**Zc3h11a – Zinc finger CCCH domain-containing protein 11A in Mus musculus (entries 1 to 176 of 352)**

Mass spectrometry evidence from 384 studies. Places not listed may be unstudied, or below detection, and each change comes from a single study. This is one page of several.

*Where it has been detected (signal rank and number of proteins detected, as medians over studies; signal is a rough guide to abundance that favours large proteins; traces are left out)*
• B16-F10 cells | no. 400 of 7400 (1 study)
• dentate gyrus granule cell layer | no. 450 of 3700 (1 study)
• Th17 cells | no. 610 of 6000 (1 study)
• MH22a cells | no. 660 of 6300 (1 study)
• induced regulatory T cells | no. 520 of 3800 (1 study)
• ML-1 cells | no. 710 of 7000 (1 study)
• colon epithelium (Mus musculus with Citrobacter rodentium) | no. 780 of 6300 (1 study)
• embryo head | no. 890 of 7400 (1 study)
• lymph node T cells | no. 890 of 7000 (1 study)
• E0771 cells | no. 860 of 6000 (1 study)
• naive CD8+ T cells | no. 820 of 4700 (2 studies, 710 to 940)
• hepatoma cells | no. 1100 of 8600 (1 study)
• blood progenitor cells | no. 1200 of 8300 (1 study)
• hippocampal CA pyramidal cell layer | no. 830 of 3800 (1 study)
• LLC cells | no. 1000 of 5500 (1 study)
• MIN6 cells | no. 1300 of 8300 (1 study)
• B16 cells | no. 1100 of 5600 (1 study)
• T cells | no. 1200 of 6100 (3 studies, 1200 to 2000)
• CGR8 cells | no. 1100 of 6000 (1 study)
• olfactory bulb | no. 900 of 3600 (1 study)
• liver sinusoidal endothelial cells | no. 1200 of 6500 (1 study)
• spermatogonia | no. 1200 of 5900 (2 studies, 840 to 1600)
• Th2 cells | no. 1300 of 7200 (2 studies, 1200 to 1400)
• cancer-associated fibroblasts | no. 1200 of 5500 (1 study)
• spleen B cells | no. 1200 of 5900 (2 studies, 1100 to 1400)
• naive CD4+ T cells | no. 1000 of 3800 (3 studies, 1000 to 1100)
• cortical GFP-negative cells | no. 1100 of 4700 (1 study)
• bone marrow pro/pre-B cells | no. 1100 of 4200 (1 study)
• Neuro-2a cells | no. 1500 of 6900 (3 studies, 700 to 2300)
• intestinal crypts | no. 1100 of 3800 (2 studies, 940 to 1200)
• cytotoxic T cells | no. 1500 of 6600 (5 studies, 1200 to 1500)
• activated B cells | no. 1600 of 7800 (2 studies, 1500 to 1800)
• mast cells | no. 1500 of 6600 (1 study)
• CD8+ T cells | no. 1500 of 6600 (13 studies, middle half 1200 to 2000)
• BMA3.1A7 cells | no. 1400 of 5500 (1 study)
• head | no. 1500 of 5800 (1 study)
• MutuDC cells | no. 1600 of 6400 (1 study)
• J774A.1 cells | no. 1500 of 5900 (1 study)
• embryonic stem cells | no. 1400 of 5000 (23 studies, middle half 1100 to 1600)
• posterior presomitic mesoderm | no. 1700 of 7400 (1 study)
• B cells | no. 1600 of 6000 (3 studies, 760 to 1600)
• pluripotent stem cells | no. 1700 of 7000 (1 study)
• mIMCD-3 cells | no. 1400 of 4700 (1 study)
• hepatocytes | no. 1700 of 6600 (3 studies, 1100 to 1900)
• blastocyst | no. 1400 of 4400 (3 studies, 1200 to 1900)
• anterior presomitic mesoderm | no. 1800 of 7500 (1 study)
• lineage-negative bone marrow cells | no. 1300 of 4000 (1 study)
• immortalized bone marrow-derived macrophages | no. 1400 of 4400 (5 studies, 1200 to 2300)
• retinal progenitor cells | no. 1500 of 4700 (1 study)
• CD4+ T cells | no. 1800 of 6600 (8 studies, middle half 990 to 2000)
• colon epithelial cells | no. 1700 of 5800 (4 studies, 990 to 3000)
• preCFU-E bone marrow progenitors | no. 1500 of 4400 (1 study)
• preMegE bone marrow progenitors | no. 1400 of 4200 (1 study)
• neuroblastoma tumor | no. 2000 of 8200 (2 studies, 1700 to 2300)
• somites | no. 2000 of 7500 (1 study)
• bone marrow monocytes | no. 1500 of 4100 (1 study)
• spinal cord neural stem cells | no. 1700 of 5400 (1 study)
• spermatocytes | no. 2000 of 7000 (1 study)
• peritoneal exudate cells | no. 1600 of 4700 (1 study)
• pre-B cells | no. 1300 of 3000 (2 studies, 1200 to 1400)
• AML cells | no. 1800 of 5600 (1 study)
• leukemia stem cells | no. 1900 of 6100 (2 studies, 1700 to 2100)
• Hoxb8-FL cells | no. 1200 of 2600 (1 study)
• immortalized macrophages | no. 1400 of 3400 (2 studies, 840 to 2000)
• Ba/F3 cells | no. 1700 of 4900 (3 studies, 1700 to 1800)
• thymus | no. 2200 of 7900 (2 studies, 1800 to 2600)
• peritoneal mast cells | no. 1700 of 4700 (1 study)
• IMG microglial cells | no. 2200 of 7700 (2 studies, 1600 to 2800)
• natural killer cells | no. 1700 of 4600 (2 studies, 930 to 2400)
• marginal zone B cells | no. 1800 of 4900 (1 study)
• splenic marginal zone B cells | no. 1800 of 4900 (1 study)
• activated CD4+ T cells | no. 1800 of 4600 (2 studies, 1700 to 1900)
• gastruloids | no. 1900 of 5000 (1 study)
• Hoxb8 progenitor cells | no. 1900 of 4800 (1 study)
• bone marrow inflammatory monocytes | no. 2200 of 6700 (1 study)
• intestinal organoids | no. 1800 of 4600 (3 studies, 1500 to 2600)
• osteoclasts | no. 1600 of 3400 (1 study)
• activated T cells | no. 1300 of 2300 (1 study)
• fibroblasts | no. 2200 of 6400 (2 studies)
• embryonic fibroblasts | no. 2200 of 6400 (16 studies, middle half 1800 to 2700)
• ovary | no. 2300 of 6900 (2 studies, 1500 to 3200)
• lung tumor | no. 2000 of 5000 (2 studies, 1300 to 2700)
• retina | no. 1900 of 4600 (8 studies, middle half 1300 to 2300)
• MEF cells | no. 2000 of 5100 (1 study)
• RAW264.7 cells | no. 2100 of 5300 (3 studies, 1900 to 2200)
• γδT17 cells | no. 2200 of 6100 (1 study)
• forebrain excitatory neurons | no. 2000 of 4700 (1 study)
• podocytes | no. 2500 of 7400 (1 study)
• C2C12 cells | no. 2300 of 6100 (2 studies, 1200 to 3400)
• round spermatids | no. 2300 of 6100 (2 studies, 2200 to 2500)
• bone marrow neutrophils | no. 1900 of 4000 (3 studies, 1700 to 2200)
• GT1-7 cells | no. 1900 of 4200 (1 study)
• macrophages | no. 2200 of 5500 (2 studies, 2000 to 2500)
• N9 microglia | no. 2400 of 6300 (1 study)
• glomeruli | no. 3000 of 9700 (1 study)
• neural retina | no. 2400 of 6200 (2 studies, 1700 to 3100)
• muscle stem cells | no. 2400 of 5900 (2 studies, 2300 to 2400)
• glomerular endothelial cells | no. 2000 of 4000 (1 study)
• cortical neurons (Mus musculus with West Nile virus) | no. 2200 of 4800 (1 study)
• lung tumor-derived cells | no. 1400 of 2000 (1 study)
• adipose tissue | no. 2500 of 6500 (1 study)
• NIH-3T3 cells | no. 2400 of 5700 (5 studies, 1200 to 2600)
• lung | no. 2500 of 6300 (14 studies, middle half 2100 to 3500)
• LM3 cells | no. 2400 of 5800 (1 study)
• pancreatic cancer cells | no. 2700 of 7100 (1 study)
• liver endothelial cells | no. 2100 of 4100 (1 study)
• cortical neurons | no. 2500 of 6000 (5 studies, 1800 to 4400)
• CLU177 cells | no. 2100 of 4100 (1 study)
• neocortex | no. 2300 of 5100 (1 study)
• hematopoietic progenitor cells | no. 2700 of 6600 (1 study)
• pancreatic cancer organoids | no. 2300 of 5100 (1 study)
• kidney medullary cells | no. 2100 of 4200 (1 study)
• inhibitory forebrain neurons | no. 2000 of 3800 (1 study)
• activated splenocytes | no. 2300 of 5000 (1 study)
• spleen | no. 2900 of 7800 (8 studies, middle half 2200 to 3300)
• pancreatic islets | no. 3000 of 8400 (3 studies, 1700 to 3500)
• glomerulus | no. 2400 of 5100 (4 studies, 2100 to 2900)
• blood basophils | no. 2000 of 3700 (1 study)
• embryo | no. 2400 of 5400 (2 studies, 1800 to 3100)
• primary myoblasts | no. 2400 of 5000 (2 studies, 1600 to 3100)
• femur | no. 2600 of 6200 (1 study)
• kidney glomerulus | no. 3100 of 8800 (1 study)
• cerebellum | no. 2400 of 4900 (2 studies, 1900 to 2800)
• BV-2 cells | no. 2700 of 6200 (3 studies, 1300 to 3000)
• T-cell blasts | no. 2200 of 4100 (1 study)
• mammary tumor cells | no. 1800 of 2800 (2 studies, 1700 to 1900)
• bEnd.3 cells | no. 2600 of 5600 (1 study)
• paw skin | no. 2900 of 6900 (2 studies, 2300 to 3500)
• AML12 cells | no. 2200 of 4100 (3 studies, 2200 to 2500)
• blood myeloid cells | no. 2800 of 6000 (1 study)
• muscle satellite cells | no. 1800 of 2700 (1 study)
• pelvis | no. 2800 of 6100 (1 study)
• testis | no. 3100 of 7200 (5 studies, 2500 to 4200)
• spinal cord stem cell cultures | no. 2500 of 4900 (1 study)
• NSC-34 cells | no. 2900 of 6300 (1 study)
• tenocytes | no. 2900 of 6200 (1 study)
• microglia | no. 3000 of 6300 (7 studies, 1800 to 3900)
• striatum | no. 3100 of 7000 (2 studies, 3000 to 3300)
• bone marrow-derived macrophages | no. 3000 of 6200 (7 studies, 1100 to 4000)
• lung fibroblasts | no. 3200 of 7100 (1 study)
• Pfa1 cells | no. 2400 of 4100 (1 study)
• neural stem cells | no. 2400 of 4000 (3 studies, 2100 to 2600)
• liver | no. 3000 of 6100 (36 studies, middle half 2600 to 3600)
• forearm bone | no. 3100 of 6400 (1 study)
• forebrain | no. 3400 of 7600 (1 study)
• mini-oocytes | no. 3100 of 6000 (1 study)
• nucleus pulposus | no. 2600 of 4300 (1 study)
• Y1 cells | no. 2400 of 3400 (1 study)
• Hoxb8-derived macrophages | no. 2900 of 5100 (2 studies, 2700 to 3100)
• cecum | no. 2700 of 4200 (1 study)
• Paneth cells (Mus musculus with Salmonella enterica) | no. 2800 of 4600 (1 study)
• ileum | no. 3200 of 6100 (1 study)
• brown adipose tissue | no. 3100 of 5600 (2 studies, 2900 to 3300)
• lung adenocarcinoma cells | no. 3100 of 5500 (1 study)
• alveolar macrophages | no. 2600 of 4000 (1 study)
• spinal cord macrophages | no. 3800 of 8400 (1 study)
• Hepa 1-6 cells | no. 3700 of 7800 (1 study)
• large intestine | no. 3600 of 7300 (1 study)
• brain endothelial cells | no. 2800 of 4300 (2 studies, 1800 to 3800)
• distal colon | no. 3300 of 6000 (1 study)
• skin fibroblasts | no. 3100 of 5400 (1 study)
• intestine | no. 3800 of 7800 (2 studies, 2900 to 4600)
• small intestine | no. 3100 of 5200 (1 study)
• pancreatic epithelial cells | no. 3200 of 5400 (1 study)
• proximal colon | no. 3300 of 5900 (1 study)
• primary neurons | no. 4200 of 9200 (1 study)
• lung neutrophils | no. 2700 of 4000 (2 studies, 2600 to 2900)
• Paneth cells | no. 2900 of 4600 (1 study)
• small cell lung cancer cells | no. 3300 of 5700 (1 study)
• dorsal root ganglion | no. 4100 of 8800 (2 studies, 2800 to 5400)
• late 2-cell embryo | no. 3200 of 5200 (2 studies, 3100 to 3200)
• bone marrow | no. 3900 of 7600 (2 studies, 3600 to 4200)
• peritoneal macrophages | no. 3800 of 6800 (1 study)
• epididymal white adipose tissue | no. 3200 of 4800 (1 study)
• kidney | no. 3900 of 6800 (7 studies, 1800 to 4800)
• heart | no. 3700 of 6200 (4 studies, 1500 to 4900)